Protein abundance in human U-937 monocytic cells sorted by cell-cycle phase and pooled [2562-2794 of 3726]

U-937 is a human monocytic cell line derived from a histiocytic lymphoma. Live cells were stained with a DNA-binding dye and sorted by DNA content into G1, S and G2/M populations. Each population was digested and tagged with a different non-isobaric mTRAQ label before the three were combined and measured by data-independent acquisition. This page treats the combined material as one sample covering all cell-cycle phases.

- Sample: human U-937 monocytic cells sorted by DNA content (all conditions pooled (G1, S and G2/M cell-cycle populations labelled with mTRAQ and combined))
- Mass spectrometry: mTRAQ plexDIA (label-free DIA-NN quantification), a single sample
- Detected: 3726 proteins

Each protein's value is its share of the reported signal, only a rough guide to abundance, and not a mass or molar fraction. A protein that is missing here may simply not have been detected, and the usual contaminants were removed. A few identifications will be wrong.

2562. DNPEP Aspartyl aminopeptidase [Q9ULA0]; 35 ppm
2563. ACOX1 Peroxisomal acyl-coenzyme A oxidase 1 [Q15067]; 35 ppm
2564. PRTN3 Myeloblastin [P24158]; 35 ppm
2565. NOP10 H/ACA ribonucleoprotein complex subunit 3 [Q9NPE3]; 35 ppm
2566. NEMF Ribosome quality control complex subunit NEMF [O60524]; 34 ppm
2567. DMAP1 DNA methyltransferase 1-associated protein 1 [Q9NPF5]; 34 ppm
2568. NDUFS7 NADH dehydrogenase [ubiquinone] iron-sulfur protein 7, mitochondrial [O75251]; 34 ppm
2569. ARPC5L Actin-related protein 2/3 complex subunit 5-like protein [Q9BPX5]; 34 ppm
2570. AKAP8L A-kinase anchor protein 8-like [Q9ULX6]; 34 ppm
2571. DIMT1 Dimethyladenosine transferase [Q9UNQ2]; 34 ppm
2572. PRRC2A Protein PRRC2A [P48634]; 34 ppm
2573. ZCCHC8 Zinc finger CCHC domain-containing protein 8 [Q6NZY4]; 34 ppm
2574. BAG4 BAG family molecular chaperone regulator 4 [O95429]; 34 ppm
2575. GLRX5 Glutaredoxin-related protein 5, mitochondrial [Q86SX6]; 34 ppm
2576. CDK4 Cyclin-dependent kinase 4 [P11802]; 34 ppm
2577. ITGA4 Integrin alpha-4 [P13612]; 34 ppm
2578. HMGCL Hydroxymethylglutaryl-CoA lyase, mitochondrial [P35914]; 34 ppm
2579. VRK2 Serine/threonine-protein kinase VRK2 [Q86Y07]; 34 ppm
2580. SLC39A14 Metal cation symporter ZIP14 [Q15043]; 34 ppm
2581. SMARCA4 SWI/SNF-related matrix-associated actin-dependent regulator of chromatin subfamily A member 4 [P51532]; 34 ppm
2582. BST1 ADP-ribosyl cyclase/cyclic ADP-ribose hydrolase 2 [Q10588]; 34 ppm
2583. RPRD1A Regulation of nuclear pre-mRNA domain-containing protein 1A [Q96P16]; 34 ppm
2584. RSRC1 Serine/Arginine-related protein 53 [Q96IZ7]; 34 ppm
2585. RCL1 RNA 3'-terminal phosphate cyclase-like protein [Q9Y2P8]; 34 ppm
2586. RFC5 Replication factor C subunit 5 [P40937]; 34 ppm
2587. KRI1 Protein KRI1 homolog [Q8N9T8]; 34 ppm
2588. VPS16 Vacuolar protein sorting-associated protein 16 homolog [Q9H269]; 34 ppm
2589. NCOR2 Nuclear receptor corepressor 2 [Q9Y618]; 34 ppm
2590. SULT1A3/SULT1A4 Sulfotransferase 1A3 [P0DMM9]; 33 ppm
2591. FOXK1 Forkhead box protein K1 [P85037]; 33 ppm
2592. MTHFS 5-formyltetrahydrofolate cyclo-ligase [P49914]; 33 ppm
2593. APOO MICOS complex subunit MIC26 [Q9BUR5]; 33 ppm
2594. MAPKAPK2 MAP kinase-activated protein kinase 2 [P49137]; 33 ppm
2595. GINS2 DNA replication complex GINS protein PSF2 [Q9Y248]; 33 ppm
2596. FDX1 Adrenodoxin, mitochondrial [P10109]; 33 ppm
2597. PLCB2 1-phosphatidylinositol 4,5-bisphosphate phosphodiesterase beta-2 [Q00722]; 33 ppm
2598. UBQLN4 Ubiquilin-4 [Q9NRR5]; 33 ppm
2599. GPATCH4 G patch domain-containing protein 4 [Q5T3I0]; 33 ppm
2600. PARVB Beta-parvin [Q9HBI1]; 33 ppm
2601. TWSG1 Twisted gastrulation protein homolog 1 [Q9GZX9]; 33 ppm
2602. STXBP1 Syntaxin-binding protein 1 [P61764]; 33 ppm
2603. GNAI3 Guanine nucleotide-binding protein G(i) subunit alpha-3 [P08754]; 33 ppm
2604. PDXDC1 Pyridoxal-dependent decarboxylase domain-containing protein 1 [Q6P996]; 33 ppm
2605. CHID1 Chitinase domain-containing protein 1 [Q9BWS9]; 33 ppm
2606. CD33 Myeloid cell surface antigen CD33 [P20138]; 33 ppm
2607. SRCAP Helicase SRCAP [Q6ZRS2]; 33 ppm
2608. TMEM205 Transmembrane protein 205 [Q6UW68]; 33 ppm
2609. KNL1 Outer kinetochore KNL1 complex subunit KNL1 [Q8NG31]; 33 ppm
2610. CNOT10 CCR4-NOT transcription complex subunit 10 [Q9H9A5]; 33 ppm
2611. NSUN5 28S rRNA (cytosine-C(5))-methyltransferase [Q96P11]; 33 ppm
2612. CBX1 Chromobox protein homolog 1 [P83916]; 33 ppm
2613. WWC3 Protein WWC3 [Q9ULE0]; 33 ppm
2614. BORCS5 BLOC-1-related complex subunit 5 [Q969J3]; 32 ppm
2615. ATL2 Atlastin-2 [Q8NHH9]; 32 ppm
2616. YTHDF3 YTH domain-containing family protein 3 [Q7Z739]; 32 ppm
2617. SMAP1 Stromal membrane-associated protein 1 [Q8IYB5]; 32 ppm
2618. LSM5 U6 snRNA-associated Sm-like protein LSm5 [Q9Y4Y9]; 32 ppm
2619. STT3A Dolichyl-diphosphooligosaccharide--protein glycosyltransferase subunit STT3A [P46977]; 32 ppm
2620. NCK1 SH2/SH3 adapter protein NCK1 [P16333]; 32 ppm
2621. FECH Ferrochelatase, mitochondrial [P22830]; 32 ppm
2622. CYB5B Cytochrome b5 type B [O43169]; 32 ppm
2623. TBC1D15 TBC1 domain family member 15 [Q8TC07]; 32 ppm
2624. TSEN54 tRNA-splicing endonuclease subunit Sen54 [Q7Z6J9]; 32 ppm
2625. ATP6AP2 Renin receptor [O75787]; 32 ppm
2626. CALCOCO2 Calcium-binding and coiled-coil domain-containing protein 2 [Q13137]; 32 ppm
2627. RABIF Guanine nucleotide exchange factor MSS4 [P47224]; 32 ppm
2628. CHAC2 Glutathione-specific gamma-glutamylcyclotransferase 2 [Q8WUX2]; 32 ppm
2629. IMPA1 Inositol monophosphatase 1 [P29218]; 32 ppm
2630. LAIR1 Leukocyte-associated immunoglobulin-like receptor 1 [Q6GTX8]; 32 ppm
2631. STING1 Stimulator of interferon genes protein [Q86WV6]; 32 ppm
2632. CDK5RAP3 CDK5 regulatory subunit-associated protein 3 [Q96JB5]; 32 ppm
2633. SIRT2 NAD-dependent protein deacetylase sirtuin-2 [Q8IXJ6]; 32 ppm
2634. EIF4E2 Eukaryotic translation initiation factor 4E type 2 [O60573]; 32 ppm
2635. STAT5B Signal transducer and activator of transcription 5B [P51692]; 32 ppm
2636. ERI1 3'-5' exoribonuclease 1 [Q8IV48]; 32 ppm
2637. USP4 Ubiquitin carboxyl-terminal hydrolase 4 [Q13107]; 32 ppm
2638. NUDT2 Bis(5'-nucleosyl)-tetraphosphatase [asymmetrical] [P50583]; 32 ppm
2639. MRPL15 Large ribosomal subunit protein uL15m [Q9P015]; 32 ppm
2640. TRERF1 Transcriptional-regulating factor 1 [Q96PN7]; 32 ppm
2641. UBLCP1 Ubiquitin-like domain-containing CTD phosphatase 1 [Q8WVY7]; 32 ppm
2642. POP7 Ribonuclease P protein subunit p20 [O75817]; 32 ppm
2643. EML2 Echinoderm microtubule-associated protein-like 2 [O95834]; 32 ppm
2644. EPN1 Epsin-1 [Q9Y6I3]; 32 ppm
2645. RABEPK Rab9 effector protein with kelch motifs [Q7Z6M1]; 32 ppm
2646. VPS33B Vacuolar protein sorting-associated protein 33B [Q9H267]; 32 ppm
2647. PLCB3 1-phosphatidylinositol 4,5-bisphosphate phosphodiesterase beta-3 [Q01970]; 32 ppm
2648. OGFOD1 Prolyl 3-hydroxylase OGFOD1 [Q8N543]; 32 ppm
2649. DENND10 DENN domain-containing protein 10 [Q8TCE6]; 32 ppm
2650. SLC16A3 Monocarboxylate transporter 4 [O15427]; 32 ppm
2651. IMPA2 Inositol monophosphatase 2 [O14732]; 32 ppm
2652. NKAP NF-kappa-B-activating protein [Q8N5F7]; 32 ppm
2653. TTK Dual specificity protein kinase TTK [P33981]; 31 ppm
2654. UXS1 UDP-glucuronic acid decarboxylase 1 [Q8NBZ7]; 31 ppm
2655. NOC3L Nucleolar complex protein 3 homolog [Q8WTT2]; 31 ppm
2656. ILKAP Integrin-linked kinase-associated serine/threonine phosphatase 2C [Q9H0C8]; 31 ppm
2657. NUP88 Nuclear pore complex protein Nup88 [Q99567]; 31 ppm
2658. MED4 Mediator of RNA polymerase II transcription subunit 4 [Q9NPJ6]; 31 ppm
2659. PPM1B Protein phosphatase 1B [O75688]; 31 ppm
2660. TARS2 Threonine--tRNA ligase, mitochondrial [Q9BW92]; 31 ppm
2661. WDR55 WD repeat-containing protein 55 [Q9H6Y2]; 31 ppm
2662. SCO1 Protein SCO1 homolog, mitochondrial [O75880]; 31 ppm
2663. PPP4R3A Serine/threonine-protein phosphatase 4 regulatory subunit 3A [Q6IN85]; 31 ppm
2664. GLYR1 Cytokine-like nuclear factor N-PAC [Q49A26]; 31 ppm
2665. GOLGA8O/GOLGA8N Golgin subfamily A member 8O [A6NCC3]; 31 ppm
2666. MAN1A2 Mannosyl-oligosaccharide 1,2-alpha-mannosidase IB [O60476]; 31 ppm
2667. PLEKHO2 Pleckstrin homology domain-containing family O member 2 [Q8TD55]; 31 ppm
2668. IRGQ Immunity-related GTPase family Q protein [Q8WZA9]; 31 ppm
2669. UBXN4 UBX domain-containing protein 4 [Q92575]; 31 ppm
2670. VIRMA Protein virilizer homolog [Q69YN4]; 31 ppm
2671. CDCA8 Borealin [Q53HL2]; 31 ppm
2672. BICD2 Protein bicaudal D homolog 2 [Q8TD16]; 31 ppm
2673. QRICH1 Transcriptional regulator QRICH1 [Q2TAL8]; 31 ppm
2674. CLPB Mitochondrial disaggregase [Q9H078]; 31 ppm
2675. SP100 Nuclear autoantigen Sp-100 [P23497]; 31 ppm
2676. CKS2 Cyclin-dependent kinases regulatory subunit 2 [P33552]; 31 ppm
2677. PBRM1 Protein polybromo-1 [Q86U86]; 31 ppm
2678. REXO4 RNA exonuclease 4 [Q9GZR2]; 31 ppm
2679. ATP6V0D1 V-type proton ATPase subunit d 1 [P61421]; 31 ppm
2680. ESF1 ESF1 homolog [Q9H501]; 31 ppm
2681. RAB27B Ras-related protein Rab-27B [O00194]; 31 ppm
2682. GATC Glutamyl-tRNA(Gln) amidotransferase subunit C, mitochondrial [O43716]; 31 ppm
2683. NOL10 Nucleolar protein 10 [Q9BSC4]; 31 ppm
2684. UBQLN2 Ubiquilin-2 [Q9UHD9]; 31 ppm
2685. UBR4 E3 ubiquitin-protein ligase UBR4 [Q5T4S7]; 31 ppm
2686. TSC22D4 TSC22 domain family protein 4 [Q9Y3Q8]; 31 ppm
2687. TACC1 Transforming acidic coiled-coil-containing protein 1 [O75410]; 31 ppm
2688. CRIP1 Cysteine-rich protein 1 [P50238]; 31 ppm
2689. UGDH UDP-glucose 6-dehydrogenase [O60701]; 31 ppm
2690. WDR46 WD repeat-containing protein 46 [O15213]; 31 ppm
2691. NPTN Neuroplastin [Q9Y639]; 31 ppm
2692. BCL2L13 Bcl-2-like protein 13 [Q9BXK5]; 31 ppm
2693. COPS6 COP9 signalosome complex subunit 6 [Q7L5N1]; 31 ppm
2694. EPB41L3 Band 4.1-like protein 3 [Q9Y2J2]; 31 ppm
2695. NAGA Alpha-N-acetylgalactosaminidase [P17050]; 31 ppm
2696. TMEM30A Cell cycle control protein 50A [Q9NV96]; 31 ppm
2697. PLIN2 Perilipin-2 [Q99541]; 30 ppm
2698. PM20D2 Xaa-Arg dipeptidase [Q8IYS1]; 30 ppm
2699. TRMT1 tRNA (guanine(26)-N(2))-dimethyltransferase [Q9NXH9]; 30 ppm
2700. RBBP6 E3 ubiquitin-protein ligase RBBP6 [Q7Z6E9]; 30 ppm
2701. MGST1 Microsomal glutathione S-transferase 1 [P10620]; 30 ppm
2702. MRPS7 Small ribosomal subunit protein uS7m [Q9Y2R9]; 30 ppm
2703. DDX41 Probable ATP-dependent RNA helicase DDX41 [Q9UJV9]; 30 ppm
2704. TTC4 Tetratricopeptide repeat protein 4 [O95801]; 30 ppm
2705. SUGP1 SURP and G-patch domain-containing protein 1 [Q8IWZ8]; 30 ppm
2706. MRPS21 Small ribosomal subunit protein bS21m [P82921]; 30 ppm
2707. DR1 Protein Dr1 [Q01658]; 30 ppm
2708. RLIG1 RNA ligase 1 [Q8N999]; 30 ppm
2709. NIBAN2 Protein Niban 2 [Q96TA1]; 30 ppm
2710. MOGS Mannosyl-oligosaccharide glucosidase [Q13724]; 30 ppm
2711. DPP9 Dipeptidyl peptidase 9 [Q86TI2]; 30 ppm
2712. METAP1 Methionine aminopeptidase 1 [P53582]; 30 ppm
2713. SRXN1 Sulfiredoxin-1 [Q9BYN0]; 30 ppm
2714. EIF2D Eukaryotic translation initiation factor 2D [P41214]; 30 ppm
2715. TFIP11 Tuftelin-interacting protein 11 [Q9UBB9]; 30 ppm
2716. PTK2B Protein-tyrosine kinase 2-beta [Q14289]; 30 ppm
2717. FKBP8 Peptidyl-prolyl cis-trans isomerase FKBP8 [Q14318]; 30 ppm
2718. DIABLO Diablo IAP-binding mitochondrial protein [Q9NR28]; 30 ppm
2719. ANKRD17/ANKHD1 Ankyrin repeat domain-containing protein 17 [O75179]; 30 ppm
2720. LSM14B Protein LSM14 homolog B [Q9BX40]; 30 ppm
2721. TSFM Elongation factor Ts, mitochondrial [P43897]; 30 ppm
2722. NELFCD Negative elongation factor C/D [Q8IXH7]; 30 ppm
2723. MGST3 Glutathione S-transferase 3, mitochondrial [O14880]; 30 ppm
2724. GTF3C5 General transcription factor 3C polypeptide 5 [Q9Y5Q8]; 30 ppm
2725. HDAC2 Histone deacetylase 2 [Q92769]; 30 ppm
2726. AKT1S1 Proline-rich AKT1 substrate 1 [Q96B36]; 30 ppm
2727. GCC2 GRIP and coiled-coil domain-containing protein 2 [Q8IWJ2]; 30 ppm
2728. GLIPR2 Golgi-associated plant pathogenesis-related protein 1 [Q9H4G4]; 30 ppm
2729. SFXN1 Sideroflexin-1 [Q9H9B4]; 30 ppm
2730. HGS Hepatocyte growth factor-regulated tyrosine kinase substrate [O14964]; 30 ppm
2731. DCXR L-xylulose reductase [Q7Z4W1]; 29 ppm
2732. GBA1 Lysosomal acid glucosylceramidase [P04062]; 29 ppm
2733. CASP3 Caspase-3 [P42574]; 29 ppm
2734. HIP1 Huntingtin-interacting protein 1 [O00291]; 29 ppm
2735. NDUFS1 NADH-ubiquinone oxidoreductase 75 kDa subunit, mitochondrial [P28331]; 29 ppm
2736. DPH5 Diphthine methyl ester synthase [Q9H2P9]; 29 ppm
2737. COASY Bifunctional coenzyme A synthase [Q13057]; 29 ppm
2738. RIMOC1 RAB7A-interacting MON1-CCZ1 complex subunit 1 [A6NDU8]; 29 ppm
2739. NFYA Nuclear transcription factor Y subunit alpha [P23511]; 29 ppm
2740. GYS1 Glycogen [starch] synthase, muscle [P13807]; 29 ppm
2741. GGT3P/GGT1/GGT2P Putative glutathione hydrolase 3 proenzyme [A6NGU5]; 29 ppm
2742. SNIP1 Smad nuclear-interacting protein 1 [Q8TAD8]; 29 ppm
2743. VPS35L VPS35 endosomal protein-sorting factor-like [Q7Z3J2]; 29 ppm
2744. PHF3 PHD finger protein 3 [Q92576]; 29 ppm
2745. SMARCD2 SWI/SNF-related matrix-associated actin-dependent regulator of chromatin subfamily D member 2 [Q92925]; 29 ppm
2746. POLA2 DNA polymerase alpha subunit B [Q14181]; 29 ppm
2747. IPO8 Importin-8 [O15397]; 29 ppm
2748. TMEM109 Voltage-gated monoatomic cation channel TMEM109 [Q9BVC6]; 29 ppm
2749. ZFAND6 AN1-type zinc finger protein 6 [Q6FIF0]; 29 ppm
2750. NMNAT1 Nicotinamide/nicotinic acid mononucleotide adenylyltransferase 1 [Q9HAN9]; 29 ppm
2751. THOC2 THO complex subunit 2 [Q8NI27]; 29 ppm
2752. YKT6 Synaptobrevin homolog YKT6 [O15498]; 29 ppm
2753. CPSF1 Cleavage and polyadenylation specificity factor subunit 1 [Q10570]; 29 ppm
2754. NDUFA10 NADH dehydrogenase [ubiquinone] 1 alpha subcomplex subunit 10, mitochondrial [O95299]; 29 ppm
2755. DNAAF5 Dynein axonemal assembly factor 5 [Q86Y56]; 29 ppm
2756. GALNT7 N-acetylgalactosaminyltransferase 7 [Q86SF2]; 29 ppm
2757. MARS2 Methionine--tRNA ligase, mitochondrial [Q96GW9]; 29 ppm
2758. AACS Acetoacetyl-CoA synthetase [Q86V21]; 29 ppm
2759. ANAPC16 Anaphase-promoting complex subunit 16 [Q96DE5]; 29 ppm
2760. KPNA6/KPNA1 Importin subunit alpha-7 [O60684]; 29 ppm
2761. TUBGCP3 Gamma-tubulin complex component 3 [Q96CW5]; 29 ppm
2762. SEC11A Signal peptidase complex catalytic subunit SEC11A [P67812]; 29 ppm
2763. HIRIP3 HIRA-interacting protein 3 [Q9BW71]; 29 ppm
2764. XIAP E3 ubiquitin-protein ligase XIAP [P98170]; 29 ppm
2765. DCAF1 DDB1- and CUL4-associated factor 1 [Q9Y4B6]; 29 ppm
2766. CHP1 Calcineurin B homologous protein 1 [Q99653]; 29 ppm
2767. MOB1B/MOB1A MOB kinase activator 1B [Q7L9L4]; 28 ppm
2768. UAP1 UDP-N-acetylhexosamine pyrophosphorylase [Q16222]; 28 ppm
2769. MRPL44 Large ribosomal subunit protein mL44 [Q9H9J2]; 28 ppm
2770. QPRT Nicotinate-nucleotide pyrophosphorylase [carboxylating] [Q15274]; 28 ppm
2771. SATB1 DNA-binding protein SATB1 [Q01826]; 28 ppm
2772. RPL3L Ribosomal protein uL3-like [Q92901]; 28 ppm
2773. UFD1 Ubiquitin recognition factor in ER-associated degradation protein 1 [Q92890]; 28 ppm
2774. NOP14 Nucleolar protein 14 [P78316]; 28 ppm
2775. SRC Proto-oncogene tyrosine-protein kinase Src [P12931]; 28 ppm
2776. NUDT4 Diphosphoinositol polyphosphate phosphohydrolase 2 [Q9NZJ9]; 28 ppm
2777. AURKB Aurora kinase B [Q96GD4]; 28 ppm
2778. NCLN BOS complex subunit NCLN [Q969V3]; 28 ppm
2779. GMDS GDP-mannose 4,6 dehydratase [O60547]; 28 ppm
2780. GPATCH11 G patch domain-containing protein 11 [Q8N954]; 28 ppm
2781. MAP4K1 Mitogen-activated protein kinase kinase kinase kinase 1 [Q92918]; 28 ppm
2782. PELO Protein pelota homolog [Q9BRX2]; 28 ppm
2783. DOCK8 Dedicator of cytokinesis protein 8 [Q8NF50]; 28 ppm
2784. EPHX1 Epoxide hydrolase 1 [P07099]; 28 ppm
2785. DNAJC11 DnaJ homolog subfamily C member 11 [Q9NVH1]; 28 ppm
2786. DYNLT1 Dynein light chain Tctex-type 1 [P63172]; 28 ppm
2787. XPO7 Exportin-7 [Q9UIA9]; 28 ppm
2788. NDUFB9 NADH dehydrogenase [ubiquinone] 1 beta subcomplex subunit 9 [Q9Y6M9]; 28 ppm
2789. AGA N(4)-(beta-N-acetylglucosaminyl)-L-asparaginase [P20933]; 28 ppm
2790. PC Pyruvate carboxylase, mitochondrial [P11498]; 28 ppm
2791. PLAUR Urokinase plasminogen activator surface receptor [Q03405]; 28 ppm
2792. RACGAP1 Rac GTPase-activating protein 1 [Q9H0H5]; 28 ppm
2793. PDLIM5 PDZ and LIM domain protein 5 [Q96HC4]; 28 ppm
2794. MGAT1 Alpha-1,3-mannosyl-glycoprotein 2-beta-N-acetylglucosaminyltransferase [P26572]; 28 ppm